# Swarming motility protein SwrC (swrC) in Bacillus subtilis

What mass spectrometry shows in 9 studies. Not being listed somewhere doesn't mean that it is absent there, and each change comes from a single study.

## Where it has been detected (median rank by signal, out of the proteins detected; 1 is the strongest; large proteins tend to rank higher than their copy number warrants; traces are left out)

pellicle biofilm; rank 280 of 2500 (1 study)
cultured cells; rank 490 of 1700 (6 studies, 390 to 590)
spores; rank 860 of 1300 (1 study)

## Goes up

cytosolic fraction of Bacillus subtilis 168 carrying pRAG3::isaA grown in LB medium; subtilin-induced IsaA production (2 h) vs non-induced: quantified only in IsaA induced (n=3)
pellicle biofilm of Bacillus subtilis NCIB 3610; 20 h vs 8 h of biofilm growth: 1.9× (n=3)
pellicle biofilm of Bacillus subtilis NCIB 3610; 32 h vs 8 h of biofilm growth: 1.9× (n=3)

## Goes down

Bacillus subtilis PY79 cells with clean deletion of rsbRA-rsbS and all other stressosome components; 3% ethanol (60 min) vs untreated, in stressosome deletion strain: 1.6× (n=3)
Bacillus subtilis PY79 cells with stop codons in rsbRA and rsbS and deletion of other stressosome components; 3% ethanol (60 min) vs untreated, in rsbRA/rsbS stop-codon strain: 1.7× (n=3)